## Homo sapiens DHRS2, Dehydrogenase/reductase SDR family member 2, mitochondrial

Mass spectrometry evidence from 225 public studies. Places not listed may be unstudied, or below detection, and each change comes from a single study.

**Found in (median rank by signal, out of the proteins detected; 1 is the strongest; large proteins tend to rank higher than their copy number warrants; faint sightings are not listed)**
* C3A cells | no. 15 of 3400 (1 study)
* HepG2 cells | no. 24 of 6400 (18 studies, middle half 12 to 36)
* SK-BR-3 cells | no. 24 of 5600 (3 studies, 11 to 190)
* HepAD38 cells | no. 32 of 4400 (1 study)
* HT-1080 cells | no. 53 of 5000 (5 studies, 25 to 210)
* mammary xenograft tumor (Homo sapiens with Mus musculus) | no. 73 of 8300 (1 study)
* VL-17A cells | no. 76 of 6100 (1 study)
* urinary bladder | no. 81 of 3100 (2 studies, 18 to 140)
* KYSE-270 cells | no. 140 of 8300 (1 study)
* U2OS cells | no. 140 of 4700 (19 studies, middle half 83 to 320)
* BT-20 cells | no. 190 of 6000 (2 studies, 83 to 300)
* H1975 cells | no. 140 of 3000 (1 study)
* epithelial cells | no. 220 of 2900 (1 study)
* NCI-H1975 cells | no. 350 of 5500 (2 studies, 320 to 370)
* RT-112 cells | no. 280 of 2600 (1 study)
* ERα-CALUX cells | no. 400 of 4700 (1 study)
* BT-474 cells | no. 450 of 5800 (4 studies, 170 to 1300)
* pancreatic ductal adenocarcinoma cells | no. 250 of 1400 (1 study)
* SKOV3-IP1 cells | no. 540 of 6300 (1 study)
* MCF7-TR cells | no. 430 of 3100 (1 study)
* NCH82 cells | no. 440 of 2600 (1 study)
* breast tumor | no. 600 of 4600 (3 studies, 440 to 2300)
* SK-OV-3 cells | no. 650 of 4400 (4 studies, 180 to 1300)
* exocrine pancreas parenchyma | no. 950 of 5900 (1 study)
* ABC-1 cells | no. 740 of 3300 (1 study)
* LS174T cells | no. 1000 of 6000 (1 study)
* AMO-1 cells | no. 960 of 5300 (1 study)
* metastatic pancreatic ductal adenocarcinoma tumor | no. 1300 of 7000 (1 study)
* placental villi (Homo sapiens with Zika virus) | no. 900 of 3200 (1 study)
* ovary | no. 960 of 3600 (2 studies, 490 to 1400)
* breast | no. 1200 of 5900 (1 study)
* EA.hy926 cells | no. 1700 of 7900 (2 studies, 1400 to 2000)
* placental villi | no. 1100 of 3200 (1 study)
* patient-derived tumoroids | no. 1700 of 6600 (1 study)
* pancreatic stroma | no. 940 of 2000 (1 study)
* urothelial cells | no. 1800 of 7500 (1 study)
* colon organoids | no. 1000 of 2200 (1 study)
* SW480 cells | no. 1800 of 6700 (6 studies, 740 to 4800)
* urine | no. 1100 of 2300 (1 study)
* urothelial cells (Homo sapiens with BK polyomavirus) | no. 2100 of 7500 (1 study)
* hepatocytes | no. 1600 of 3500 (7 studies, 1000 to 2000)
* NLF cells | no. 1700 of 3600 (1 study)
* iPSC-derived cardiomyocytes | no. 3200 of 11000 (1 study)
* placenta | no. 1400 of 2000 (2 studies, 1000 to 1700)
* colorectal tumor | no. 3100 of 10000 (1 study)
* primary hepatocytes | no. 2300 of 5400 (2 studies, 2200 to 2400)
* liver | no. 2200 of 4900 (9 studies, middle half 2100 to 2500)
* pancreatic cancer cells | no. 2000 of 4000 (1 study)
* prostate cancer cells | no. 3100 of 8400 (2 studies, 1600 to 4600)
* T47D cells | no. 2400 of 4800 (1 study)
* 22Rv1 cells | no. 2500 of 5200 (3 studies, 720 to 3400)
* LS180 cells | no. 3700 of 11000 (1 study)
* hepatocyte spheroids | no. 2000 of 3200 (3 studies, 1100 to 2100)
* pancreas | no. 2700 of 5500 (2 studies, 2300 to 3000)
* HSC-6 cells | no. 2100 of 3200 (1 study)
* MCF-7 cells | no. 3200 of 7000 (12 studies, middle half 1800 to 3900)
* K562 cells | no. 3200 of 7000 (8 studies, middle half 2300 to 4400)
* LNCaP AI cells | no. 3300 of 6700 (1 study)
* pancreatic islets | no. 2900 of 4700 (1 study)
* liver spheroids | no. 2600 of 3700 (2 studies, 970 to 4200)
* MIA PaCa-2 cells | no. 2900 of 4500 (2 studies, 1400 to 4400)
* Ishikawa cells | no. 3600 of 6800 (1 study)
* OCI-Ly1 cells | no. 3900 of 7900 (1 study)
* MCF7 and T47D cells | no. 3800 of 7400 (1 study)
* AGS cells | no. 3600 of 6500 (2 studies, 2800 to 4300)
* Caco-2 cells | no. 3000 of 4500 (1 study)
* OVCAR-3 cells | no. 4100 of 8700 (2 studies, 1700 to 6600)
* pancreatic stellate cells | no. 2900 of 4200 (1 study)
* gastric cancer cell lines | no. 3900 of 7500 (1 study)
* SW1990 cells | no. 3900 of 7000 (1 study)
* LGG275 astrocytoma cells | no. 3400 of 5300 (1 study)
* giant cell tumor of bone cells | no. 4100 of 7000 (1 study)
* HEK293 cells | no. 4100 of 7000 (8 studies, middle half 3100 to 4800)
* Ewing sarcoma xenograft tumors (Homo sapiens with Mus musculus) | no. 3700 of 5600 (1 study)
* pancreatic neuroendocrine neoplasm | no. 4200 of 7000 (1 study)
* KM12 cells | no. 4100 of 6700 (1 study)
* A549 cells (Homo sapiens with Influenza A virus) | no. 4700 of 8600 (1 study)
* choroid plexus organoids | no. 4100 of 6300 (1 study)
* cultured cancer cells | no. 5100 of 8300 (1 study)
* A549-hACE2 cells (Homo sapiens with Severe acute respiratory syndrome coronavirus 2) | no. 4700 of 6700 (1 study)
* QBI-293 cells | no. 4900 of 7000 (1 study)
* PSN1 cells | no. 5500 of 8900 (1 study)
* A2780 cells | no. 5200 of 7600 (2 studies, 4900 to 5400)
* T-REx-293 cells | no. 6200 of 8900 (1 study)

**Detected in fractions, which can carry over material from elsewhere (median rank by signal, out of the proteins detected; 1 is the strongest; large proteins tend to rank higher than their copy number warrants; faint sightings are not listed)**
* U2OS cells, mitochondria-enriched membranes | no. 9 of 3900 (1 study)
* U2OS cells, mitochondria | no. 12 of 2100 (1 study)
* U2OS cells, mitochondrial membranes | no. 16 of 3600 (1 study)
* NCI-H358 tumoroids, extracellular matrix extract | no. 27 of 2500 (1 study)
* U2OS cells, SDS-insoluble fraction | no. 28 of 1000 (1 study)
* U2OS cells, nucleus | no. 69 of 2300 (2 studies, 43 to 95)
* SK-BR-3 cells, membranes | no. 76 of 2500 (1 study)
* NCI-H358 cells in decellularized lung scaffold, extracellular matrix extract (Homo sapiens with Rattus norvegicus) | no. 150 of 3000 (1 study)
* HepG2 cells, culture medium | no. 210 of 1100 (1 study)
* RT4 cells, amyloid fraction | no. 370 of 1300 (1 study)
* AMO-1 cells, cell surface | no. 640 of 3400 (1 study)
* C91/PL cells, virions (Homo sapiens with Human T-lymphotropic virus 1) | no. 620 of 2100 (1 study)
* LAPC-4 cells, extracellular vesicles | no. 1300 of 5600 (1 study)

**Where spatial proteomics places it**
* mitochondrion | NCI-H1975 cells, NCI-H2009 cells, NCI-H727 cells, U2OS cells

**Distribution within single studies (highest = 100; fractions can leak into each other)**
* SK-BR-3 cells 100, LCC2 cells 16, HCC70 cells 9, MCF7 cells 9, down to BT-549 cells 8
* HCC1937 cells 100, SUM185PE cells 45, HCC2157 cells 25, MDA-MB-453 cells 24, down to MDA-MB-468 cells 21
* hepatocytes 100, Kupffer cells 7
* BT-20 cells 100, MCF7 cells 1, HCC1937 cells 1, T47D cells 1, down to MDA-MB-415 cells 1
* SK-MEL-3 cells 100, SH-4 cells 23, A375 cells 11, RPMI-7951 cells 6, down to G-361 cells 2
* KYSE-270 cells 100, COR-L24 cells 1, SU.86.86 cells 1, TT cells 1
* SK-BR-3 cells membranes 100
* U2OS cells 100, RPE1 cells 4, HEK293T cells 4, HCT116 cells 3
* HepG2 cells 100, SNU-182 cells 1, HuH-1 cells 1, PLC/PRF/5 cells 1, down to PH5CH hepatocytes 1
* NCI-H1975 cells 100, K562 cells 6, LPS141 cells 1
* HepG2 cells 100, SNU-182 cells 1, HuH-1 cells 1, PLC/PRF/5 cells 1, down to PH5CH cells 1
* NCI-H1975 cells culture medium 100
* SK-OV-3 cells 100, KURAMOCHI cells 15

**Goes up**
* long-term zinc treatment vs untreated [human 22Rv1 prostate cancer cells]: 6x (n=3)
* Torin plus ATR inhibitor vs Torin alone [cultured human cells (FamC set)]: 1.3x (n=4)
* 5 µM FRB44 vs untreated [patient-derived GNS166 glioma stem cells cultured as adherent neural stem cell cultures]: quantified only in FRB44 (n=4)
* 5 µM FRB56 vs untreated [patient-derived GNS166 glioma stem cells cultured as adherent neural stem cell cultures]: quantified only in FRB56 (n=4)
* KRAS G13D vs wild-type KRAS expression [human HEK293 Flp-In T-REx cells with tetracycline-induced KRAS-APEX2 fusion]: 1.7x (n=3)
* hypoxia (1% O2, 1 week) vs normoxia (21% O2) [human HEK293 wild-type cells]: 4.5x (n=3)
* chronic heat stress 39 °C for 1 day vs 37 °C, wild type [human HEK293T cells]: 1.8x (n=3)
* chronic heat stress 39 °C for 4 days vs 37 °C, Hsp90α knockout [human HEK293T cells]: 4.9x (n=3)
* Torin2 (24 h) vs DMSO [human HMC3 microglial cells]: 3x (n=3)
* LYN knockout vs wild type [secreted proteins in serum-free conditioned medium of human HS-5 bone marrow stromal cells]: quantified only in LYN KO (n=3)
* RSL3 vs vehicle (DMSO) [human HT-1080 fibrosarcoma cells]: 1.4x (n=3)
* PHD2 and GSTP1 double knockout vs control [human HT29 colorectal cancer cells]: 2.4x (n=3)
* day 4 of differentiation vs day 0 iPSCs [human Ff-I01 iPSCs differentiated into hepatocyte-like cells in 2D culture]: 20x (n=2)
* day 7 of differentiation vs day 0 iPSCs [human Ff-I01 iPSCs differentiated into hepatocyte-like cells in 2D culture]: 15x (n=3)
* day 9 of differentiation vs day 0 iPSCs [human Ff-I01 iPSCs differentiated into hepatocyte-like cells in 2D culture]: 7.6x (n=3)
* day 11 of differentiation vs day 0 iPSCs [human Ff-I01 iPSCs differentiated into hepatocyte-like cells in 2D culture]: 3x (n=3); this study has 2 more such comparisons
* erdafitinib-resistant vs parental [human JMSU1 bladder cancer cells]: quantified only in resistant (n=3)
* PMA vs untreated, in SNORD127-inactivated cells [human K562 cells with SNORD127 gene inactivated]: 1.6x (n=3)
* PMA vs untreated, in SNORD91A-inactivated cells [human K562 cells with SNORD91A gene inactivated]: 2.6x (n=4)
* hepatocellular carcinoma vs intrahepatic cholangiocarcinoma on normal liver [fresh-frozen tumour tissue from patients with liver or bile duct cancers]: 12x (n=6)
* MALAT1 knockdown vs negative control [human LM3 hepatocellular carcinoma cells]: quantified only in MALAT1 knockdown (n=3)
* LNCaP prostate cancer cells vs benign RWPE-1 cells, both in MEM [human LNCaP prostate cancer cells vs human RWPE-1 benign prostate epithelial cells]: 2.4x (n=3)
* 10 nM R1881 vs ethanol vehicle [human LNCaP cells grown in charcoal-stripped serum medium]: 1.6x (n=3)
* STARD7 shRNA knockdown vs control shRNA [human MCF7 breast cancer cells]: 3.4x (n=3)
* human plasma-like medium vs conventional DMEM, both in 2D culture [human MCF-7 breast cancer cells]: 7.4x (n=4)
* long-term estrogen-deprived (LTED) cells in their own estrogen-free medium vs parental cells in normal medium [human MCF7 breast cancer cells]: 2x (n=3)
* IFN-γ (48 h) vs no IFN-γ, both with PTP4A1 siRNA [human NCI-H1944 lung adenocarcinoma cells]: 2.1x (n=3)
* KANSL2 overexpression vs empty-vector control [human NCI-H929 multiple myeloma cells]: 1.6x (n=4)
* DOT1L inhibitor plus EZH2 inhibitor vs DMSO [human OCI-Ly18 diffuse large B cell lymphoma cells]: quantified only in Combination (n=4)
* EZH2 inhibitor vs DMSO [human SU-DHL-6 diffuse large B cell lymphoma cells]: 2.6x (n=4)
* DOT1L inhibitor plus EZH2 inhibitor vs DMSO [human SU-DHL-6 diffuse large B cell lymphoma cells]: 3.3x (n=4)
* MZ1-resistant vs parental [human SUM159 breast cancer cells]: 7.7x (n=4)
* hypoxia vs normoxia, both at pH 7.4 [human SW1222 colorectal cancer cells]: 2.6x (n=3)
* hypoxia vs normoxia, both at pH 6.4 [human SW1222 colorectal cancer cells]: 1.9x (n=3)
* H2O2 (60 min) vs untreated [chromatin fraction of human U2OS cells]: 1.7x (n=4)
* etoposide-resistant WERI-ETOR vs parental WERI-RB1 [human WERI-RB1 retinoblastoma cells]: 13x (n=5)

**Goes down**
* cisplatin vs dimethylformamide vehicle [human A549 lung carcinoma cells]: 2.8x (n=5)
* 3D culture vs 2D culture [human C3A hepatocellular carcinoma cells]: 1.9x (n=3)
* gefitinib-resistant HCC827/GR vs parental HCC827 [human HCC827 lung adenocarcinoma cells]: quantified only in HCC827 parental (n=3)
* indisulam (24 h) vs DMSO [human HCT116 cells]: 1.6x (n=6)
* KRAS G12D vs wild-type KRAS expression [human HEK293 Flp-In T-REx cells with tetracycline-induced KRAS-APEX2 fusion]: 1.8x (n=3)
* COX6B1 knockout vs wild type [human HEK293 cells]: 1.7x (n=3)
* ATP5F1B knockout vs wild type [human HEK293 cells]: 2x (n=3)
* serum-free substitute vs fetal bovine serum at seeding, 1 week culture [3D spheroids of primary human hepatocytes]: 1.6x (n=4)
* serum-free substitute vs fetal bovine serum at seeding, 2 weeks culture [3D spheroids of primary human hepatocytes]: 1.9x (n=4)
* MIC26 knockout vs wild type, both in hyperglycemia [human HepG2 cells with MIC26 knockout, cultured in 4.5 g/l glucose DMEM vs human HepG2 cells wild type, cultured in 4.5 g/l glucose DMEM]: 8.7x (n=5)
* elesclomol with CuCl2 vs vehicle (DMSO) [human HT-1080 fibrosarcoma cells]: 1.5x (n=3)
* PSTK knockout vs wild type [human HT-1080 cells]: 8.9x (n=5)
* PSTK knockout vs wild type, both treated with BSO [human HT-1080 cells]: 10x (n=5)
* RNF19B activation vs non-targeting control, both after CTL019 CAR-T cells [human JeKo-1 mantle cell lymphoma cells with CRISPR activation]: 1.7x (n=3)
* imatinib-resistant ImR vs parental K562, both drug-free [human K562 chronic myeloid leukemia cells and their imatinib-resistant derivative ImR]: 1.3x (n=4)
* LIN28A overexpression vs empty vector [human K562 cells stably transduced with a lentiviral vector]: 2.1x (n=3)
* RUNX1 depletion vs control [RNA-crosslinked protein interphase (OOPS) from human KU812 cells]: 1.6x (n=3)
* tamoxifen-resistant (TAMR) vs parental, both serum-starved and unstimulated [human MCF7 breast cancer cells]: 6x (n=3)
* tamoxifen-resistant (TAMR) cells with 4-hydroxytamoxifen vs parental cells in normal medium [human MCF7 breast cancer cells]: 4.2x (n=3)
* compound T (48 h) vs DMSO [human PC3 cells]: 1.8x (n=3)
* acidic pH 6.4 vs pH 7.4, both in hypoxia [human SW1222 colorectal cancer cells]: 2x (n=3)
* SW620 vs SW480 cells [human SW620 colorectal adenocarcinoma cells vs human SW480 colorectal adenocarcinoma cells]: 2.8x (n=3)
* EL133 vs DMSO [human U2OS cells]: 1.6x (n=4)
* TBXT-inhibiting DARPin D4 vs control DARPin E3_5, both with IGFBP3 knockout [human UM-Chor1 chordoma cells expressing Cas9]: 23x (n=3)
* stage T2-T3 grade 3 vs stage Ta grade 1 tumours [urothelial bladder cancer tissue from patients]: 4.2x (n=6)

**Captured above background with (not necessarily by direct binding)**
* PSMB4-tagged pull-down vs untagged wild-type control, not crosslinked [streptavidin pull-downs from human HCT116 cells]: 3.1x (n=3)
* IRE1α-FLAG pull-down vs control without transgene [anti-FLAG pull-downs from human LS174T colon epithelial cells]: 2.2x (n=3)
* Ac4GalNAz-labelled pull-down vs vehicle (DMSO) pull-down [streptavidin pull-downs of newly synthesized extracellular matrix proteins from human NCI-H358 lung carcinoma cell tumoroids]: 4.1x (n=4)
* StcE E447D pull-down vs unenriched lysate [StcE E447D mucin pull-downs from human SK-BR-3 breast cancer cell lysate vs human SK-BR-3 breast cancer cell lysate]: 12x (n=3)
* FLAG-MRG15 wild type pull-down vs empty vector, no UV [anti-FLAG pull-downs from human U2OS cells overexpressing N-terminally FLAG-tagged constructs]: 6.5x (n=2)
* MCL1 pull-down vs control IgG, in control siRNA cells [immunoprecipitates from human U2OS cells]: 2x (n=3)
* MCL1 pull-down vs control IgG, in HUWE1 siRNA cells [immunoprecipitates from human U2OS cells]: 3.3x (n=3)

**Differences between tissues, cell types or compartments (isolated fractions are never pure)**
* HepG2 cells vs PH5CH hepatocytes [Homo sapiens]: 22000x higher (n=3)
* liver sinusoidal endothelial cells vs hepatocytes [Homo sapiens]: quantified only in Hepatocytes (n=3)

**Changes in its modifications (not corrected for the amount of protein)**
* S231 phosphorylation (Q13268): 10% serum (10 min) vs untreated [human BT-474 cells]: 2.7x lower (n=4)